Library-matched metabolites in culture medium of the diatom Pseudo-nitzschia galaxiae

Pseudo-nitzschia galaxiae, a marine diatom, was grown together with its associated bacteria. Dissolved organic matter from the filtered medium was extracted and analysed by untargeted LC-MS/MS. Names come from matching fragment spectra to reference libraries, which identifies only a minority of the molecules present.

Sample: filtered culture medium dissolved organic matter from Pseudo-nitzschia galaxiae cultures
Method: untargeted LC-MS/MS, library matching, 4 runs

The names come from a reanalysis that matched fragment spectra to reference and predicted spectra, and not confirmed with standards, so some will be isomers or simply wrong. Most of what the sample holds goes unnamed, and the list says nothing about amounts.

Dihydroactinidiolide: identified in 4 of 4 runs; Loliolide: identified in 4 of 4 runs; N6-Threonylcarbamoyladenosine: identified in 3 of 4 runs; Lumichrome: identified in 2 of 4 runs; N6-Succinyladenosine: identified in 2 of 4 runs; Zeatin: identified in 2 of 4 runs.

The carotenoid-derived lactones dihydroactinidiolide and loliolide head the matches, and lumichrome is also named. Zeatin, a cytokinin, and tRNA-derived nucleosides such as N6-threonylcarbamoyladenosine could come from the diatom or from bacteria in these non-axenic cultures.